Tc00.1047053509105.70 Thiol-dependent reductase 1, putative in Trypanosoma cruzi [Q4DKI7]

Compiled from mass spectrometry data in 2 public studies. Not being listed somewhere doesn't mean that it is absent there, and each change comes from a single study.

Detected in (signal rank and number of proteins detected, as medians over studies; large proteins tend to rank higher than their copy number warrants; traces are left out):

* epimastigotes: rank 27 of 7500 (1 study)
* trypomastigotes: rank 51 of 3400 (1 study)
* amastigotes: rank 270 of 4700 (1 study)
* cultured cells: rank 230 of 1900 (1 study)
* cultured cells: rank 390 of 1900 (1 study)

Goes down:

* amastigote vs epimastigote stage [Trypanosoma cruzi CL Brener parasites]: 8.6× (n=8)